AP-3 complex subunit delta (g) in Drosophila melanogaster

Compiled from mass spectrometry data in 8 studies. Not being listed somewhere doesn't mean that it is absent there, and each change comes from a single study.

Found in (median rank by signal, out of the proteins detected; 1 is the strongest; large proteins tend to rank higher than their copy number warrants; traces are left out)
S2R+ cells	no. 1300 of 4200 (1 study)
prepupa	no. 1800 of 6900 (1 study)
preblastoderm embryo extract	no. 1200 of 2500 (1 study)
larva	no. 2600 of 5000 (1 study)
head	no. 2800 of 5800 (2 studies, 2200 to 3400)

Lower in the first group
Piwi knockdown vs EGFP control knockdown, in chromatin-enriched fraction of Drosophila ovarian somatic cells (OSCs): 1.9-fold (n=3)

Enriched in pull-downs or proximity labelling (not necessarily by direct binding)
anti-BRP immunoprecipitation vs IgG control, in immunoprecipitates from synaptosome preparations of adult Drosophila melanogaster heads: 14-fold (n=4)
UV crosslinked vs non-crosslinked, in oligo-dT polyA+ RNA pull-downs from Drosophila S2 cells: 9.2-fold (n=3)
formaldehyde crosslinked vs non-crosslinked, in oligo-dT polyA+ RNA pull-downs from Drosophila S2 cells: 15-fold (n=3)